## TGGT1_292020 GCC2 and GCC3 domain-containing protein, Toxoplasma gondii [S7UNY5]

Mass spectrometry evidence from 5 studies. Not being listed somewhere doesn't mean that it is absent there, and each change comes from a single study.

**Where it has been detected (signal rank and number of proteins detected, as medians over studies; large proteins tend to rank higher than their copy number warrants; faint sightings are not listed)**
- tachyzoites  no. 480 of 4400 (3 studies, 70 to 1200)
- cultured cells  no. 760 of 2600 (1 study)

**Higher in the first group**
- iron depletion (deferoxamine) vs control — Toxoplasma gondii GT1 tachyzoites purified from infected human foreskin fibroblast cultures — 1.6× (n=3)

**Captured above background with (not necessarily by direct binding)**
- CRMPB-TurboID biotinylation vs untagged control — streptavidin pull-downs from extracellular Toxoplasma gondii RH tachyzoites after biotin labelling — 680× (n=2)